## Nucleobindin-1 (NUCB1), Felis catus

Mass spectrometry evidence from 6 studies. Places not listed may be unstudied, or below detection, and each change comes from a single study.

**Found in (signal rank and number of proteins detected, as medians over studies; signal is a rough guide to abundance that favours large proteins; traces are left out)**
* urine	no. 93 of 200 (1 study)
* renal cortex	no. 380 of 2600 (1 study)
* renal medulla	no. 680 of 2400 (1 study)
* blood serum	no. 560 of 1600 (1 study)
* oocytes	no. 860 of 3200 (1 study)
* connective tissue	no. 1100 of 1800 (1 study)

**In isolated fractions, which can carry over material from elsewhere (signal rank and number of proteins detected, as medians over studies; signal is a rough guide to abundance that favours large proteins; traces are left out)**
* kidney, amyloid fibril extract	no. 110 of 390 (1 study)